Small molecules in serum of uninfected West African children, positive-ion reversed-phase LC-MS

Serum was collected from children aged 2 to 12 in a rural area of Burkina Faso at enrolment, when they had no Plasmodium falciparum infection by rapid test, microscopy and qPCR. Metabolites were extracted with methanol and profiled on an untargeted reversed-phase UPLC-MS/MS platform in positive ion mode, which favours amino acids, carnitines and other basic or polar compounds. These samples are the pre-infection baseline for the same cohort later sampled during malaria.

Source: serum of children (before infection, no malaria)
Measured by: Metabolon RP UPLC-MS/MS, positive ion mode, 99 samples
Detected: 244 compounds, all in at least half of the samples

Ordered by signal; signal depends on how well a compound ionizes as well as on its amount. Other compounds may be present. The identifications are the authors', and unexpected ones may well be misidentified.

1. Proline
2. Glutamine
3. Valine
4. Betaine
5. Leucine
6. Alanine
7. Phenylalanine
8. Creatine
9. Isoleucine
10. Arginine
11. Glutamic acid
12. Choline
13. Serine
14. Creatinine
15. Carnitine
16. Lysine
17. Threonine
18. Ornithine
19. Methionine
20. Urea
21. Tryptophan
22. Asparagine
23. Glycerophosphocholine
24. Tyrosine
25. Taurine
26. Glycine
27. Cholesterol
28. trans-4-Hydroxyproline
29. Citrulline
30. Tryptophan betaine
31. CAR 2:0 — found in 97 of 99
32. alpha-Tocopherol
33. Aspartic acid
34. Dimethylglycine
35. 2-Aminobutyric acid
36. 2-Piperidinone
37. Pro-Hyp-Pro
38. Citric acid
39. ADMA or SDMA
40. gamma-Glutamylglutamine
41. Pipecolic acid
42. Stachydrine
43. Trimethylamine N-oxide
44. 5-Aminovaleric acid betaine
45. Thioproline
46. Deoxycarnitine
47. Pyroglutamine
48. N-Acetylglycine
49. 3-Methylhistidine
50. Trigonelline
51. Hypotaurine
52. N6-Methyllysine
53. Cysteinylglycine disulfide
54. N-Methylproline
55. N,N,N-Trimethyl-alanylproline betaine
56. 3-Aminoisobutyric acid
57. Phosphate
58. N6,N6-Dimethyllysine
59. Kynurenine
60. N6,N6,N6-Trimethyllysine
61. CAR 3:0
62. beta-Alanine
63. Cystine
64. Homoarginine
65. N-Acetylisoputreanine
66. 1-Methylhistidine
67. Bilirubin
68. Glycylvaline
69. CAR 10:1
70. S-Methylcysteine sulfoxide
71. Methionine sulfoxide
72. Glycerophosphoethanolamine
73. Retinol
74. CAR 10:0
75. CAR 18:1
76. CAR 12:1
77. Cysteine
78. CAR 16:0
79. CAR 4:0
80. CAR 18:2
81. Betonicine — found in 98 of 99
82. N-Acetylglucosamine or N-Acetylgalactosamine — found in 98 of 99
83. Serotonin
84. Guanidoacetic acid
85. CAR 8:0
86. Sarcosine
87. N1-Methyl-2-pyridone-5-carboxamide
88. Linoleoylcholine
89. gamma-Glutamylglycine
90. CAR 14:1
91. Palmitoylcholine
92. 2-Hydroxyglutaric acid
93. Homostachydrine
94. Leucylalanine
95. Imidazolelactic acid
96. Sphingosine 1-phosphate
97. 7-Methylguanine
98. N-Acetylarginine
99. Urocanic acid
100. 3-Ureidopropionic acid
101. gamma-Tocopherol or beta-Tocopherol
102. CAR 12:0
103. N1-Methyl-4-pyridone-3-carboxamide
104. N-Acetylneuraminic acid
105. 1-Ribosylimidazoleacetic acid
106. 1-Methyladenosine
107. 5-Methylthioribose
108. 1-Methyl-4-imidazoleacetic acid
109. beta-Cryptoxanthin
110. Phosphocholine
111. Arachidonoylcholine
112. 2-Aminoheptanoic acid
113. Stearoylcholine
114. gamma-Glutamylserine
115. Nicotinamide
116. CAR 18:0
117. N-Acetylputrescine
118. Ergothioneine
119. Sphingosine
120. gamma-Glutamylalanine
121. N-Acetylglutamine
122. Methionine sulfone
123. CAR 5:0
124. N-Monomethylarginine — found in 83 of 99
125. 2'-O-Methylcytidine
126. Oleoylcholine
127. Heme
128. 5-Hydroxylysine
129. N-Acetylasparagine
130. N1-Acetylspermidine or N8-Acetylspermidine
131. CAR 24:0
132. CAR 14:0
133. N-Acetylglutamic acid
134. Isocitric acid
135. gamma-Glutamylthreonine
136. 4-Guanidinobutanoic acid
137. gamma-Glutamylcitrulline
138. Cysteinylglycine
139. S-Methylmethionine — found in 85 of 99
140. Indole-3-carboxaldehyde
141. 3-Methoxytyrosine
142. 1-Methylinosine
143. 1-Pyrroline-5-carboxylic acid — found in 87 of 99
144. CAR 16:1
145. Biliverdin
146. 3-Amino-2-piperidone
147. Phosphoethanolamine — found in 92 of 99
148. N-Acetylproline — found in 96 of 99
149. gamma-Glutamylmethionine
150. Cysteine-glutathione disulfide
151. 2-Oxoarginine
152. CAR 26:0
153. Hydroxyasparagine
154. CAR 6:0
155. Docosahexaenoylcholine
156. gamma-Glutamylglutamic acid
157. Quinolinic acid
158. gamma-Glutamyllysine
159. Imidazoleacetic acid — found in 98 of 99
160. Cholest-4-en-3-one
161. gamma-Glutamylleucine
162. 2-Aminooctanoic acid — found in 97 of 99
163. Argininic acid
164. N-Acetylhistidine — found in 95 of 99
165. 3-Hydroxybutyrylglycine — found in 96 of 99
166. Hydroxytrimethyllysine
167. gamma-Glutamylhistidine
168. CAR 4:0;OH
169. N-Acetylcitrulline — found in 81 of 99
170. N2,N2-Dimethylguanosine
171. 1-Methylnicotinamide
172. Succinylcarnitine
173. Glycerol 3-phosphate
174. Prolylglycine — found in 92 of 99
175. Methylphosphate
176. Imidazolepropionic acid
177. Cysteinesulfinic acid
178. 5'-Methylthioadenosine
179. Carboxyethyl-GABA
180. Adenine
181. N-Methylhydroxyproline — found in 78 of 99
182. N-Carbamoylalanine — found in 97 of 99
183. Sphinganine
184. Guanosine — found in 88 of 99
185. 5-(Galactosylhydroxy)lysine
186. Glycerophosphoinositol — found in 96 of 99
187. Sphinganine 1-phosphate
188. gamma-Glutamyl-epsilon-lysine
189. Picolinic acid — found in 86 of 99
190. Dihomo-linolenoylcholine — found in 97 of 99
191. Sphingadienine — found in 98 of 99
192. gamma-Glutamylisoleucine
193. CAR 18:0;DC — found in 95 of 99
194. Glycerophosphoserine
195. N-Acetyltryptophan — found in 98 of 99
196. 4-Hydroxyglutamic acid — found in 97 of 99
197. N-Methylpipecolic acid — found in 72 of 99
198. N2-Acetyl-N6-methyllysine — found in 96 of 99
199. Cystathionine — found in 97 of 99
200. Cytidine
201. CAR 20:4 — found in 85 of 99
202. N-Acetylmethionine sulfoxide
203. 1-Methyl-5-imidazoleacetic acid
204. gamma-Glutamylphenylalanine
205. N,N-Dimethyl-5-aminovaleric acid — found in 78 of 99
206. CAR 20:0
207. CAR 22:0 — found in 96 of 99
208. Formiminoglutamic acid — found in 98 of 99
209. beta-Sitosterol — found in 73 of 99
210. Cytosine — found in 91 of 99
211. Anthranilic acid — found in 76 of 99
212. S-Sulfocysteine
213. CAR 18:1;DC — found in 59 of 99
214. Dimethyl sulfone — found in 83 of 99
215. CAR 20:3 — found in 92 of 99
216. CAR 26:1 — found in 97 of 99
217. CAR 6:0;DC — found in 96 of 99
218. N-alpha-Acetylornithine — found in 97 of 99
219. N-Acetyl-1-methylhistidine — found in 90 of 99
220. CAR 5:0;DC — found in 52 of 99
221. Leucylglycine — found in 94 of 99
222. CAR 20:2 — found in 79 of 99
223. CAR 9:0 — found in 94 of 99
224. Oxindole — found in 84 of 99
225. Campesterol — found in 62 of 99
226. Methyl indole-3-acetate — found in 60 of 99
227. S-Carboxymethylcysteine — found in 98 of 99
228. Hercynine — found in 87 of 99
229. N6-Methyladenosine — found in 98 of 99
230. Phe-Gly — found in 97 of 99
231. gamma-Glutamyl-2-aminobutyric acid — found in 81 of 99
232. 3-Methylcytidine — found in 86 of 99
233. Tiglylcarnitine — found in 65 of 99
234. Spermidine — found in 84 of 99
235. N1,N12-Diacetylspermine — found in 79 of 99
236. Pimeloylcarnitine or 3-Methyladipoylcarnitine — found in 85 of 99
237. Phenylacetylcarnitine — found in 59 of 99
238. N-Acetylglucosaminylasparagine — found in 95 of 99
239. CAR 24:1 — found in 67 of 99
240. Indoleacetylglutamine — found in 61 of 99
241. Ectoine — found in 58 of 99
242. AMP — found in 88 of 99
243. Lanthionine — found in 52 of 99
244. N6-Carboxymethyllysine — found in 57 of 99

Free amino acids lead the list, with proline, glutamine, valine, leucine and alanine near the top. The methyl donor betaine ranks third, with choline, creatine, creatinine and carnitine further down. Acetylcarnitine (CAR 2:0) is the most prominent acylcarnitine, as is usual in blood.